== PA4645, Probable purine/pyrimidine phosphoribosyl transferase in Pseudomonas aeruginosa [Q9HVE7] ==

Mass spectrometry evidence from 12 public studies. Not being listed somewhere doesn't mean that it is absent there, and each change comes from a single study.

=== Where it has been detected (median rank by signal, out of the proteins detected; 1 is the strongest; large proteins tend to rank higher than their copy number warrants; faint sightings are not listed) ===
  cultured cells (Pseudomonas aeruginosa with Pseudomonas phage phiKZ)	no. 420 of 3000 (2 studies, 250 to 580)
  cultured cells	no. 570 of 2800 (9 studies, middle half 410 to 790)
  intracellular in epithelial cells (Pseudomonas aeruginosa with Homo sapiens)	no. 800 of 4200 (1 study)
  cultured cells (Pseudomonas aeruginosa with Pseudomonas phage WCHPA-P1)	no. 1200 of 3400 (1 study)

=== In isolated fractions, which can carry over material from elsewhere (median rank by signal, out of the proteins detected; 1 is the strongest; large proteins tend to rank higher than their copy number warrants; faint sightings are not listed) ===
  cultured cells, soluble fraction	no. 200 of 2200 (1 study)

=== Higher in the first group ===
  carbenicillin (4 h) vs untreated 4 h control, in Pseudomonas aeruginosa clinical isolate LESB58 grown in cation-adjusted Mueller-Hinton broth: 1.6× (n=4)
  oxaborole-resistant mutant 10 vs wild type, in Pseudomonas aeruginosa cultured in LB medium to early stationary phase: 2× (n=4)